ASF1A, Anti-silencing function 1A histone chaperone, Chlorocebus sabaeus

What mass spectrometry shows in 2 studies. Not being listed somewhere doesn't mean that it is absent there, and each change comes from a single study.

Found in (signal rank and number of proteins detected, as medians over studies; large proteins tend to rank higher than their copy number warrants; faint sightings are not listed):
- COS-7 cells | rank 3200 of 7900 (1 study)
- Vero E6 cells | rank 3000 of 6100 (1 study)
- Vero E6 cells (Chlorocebus sabaeus with Severe acute respiratory syndrome coronavirus 2) | rank 3600 of 6100 (1 study)

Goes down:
- SARS-CoV-2 infection (24 h) vs mock [Vero E6 African green monkey kidney cells]: 1.3x (n=3)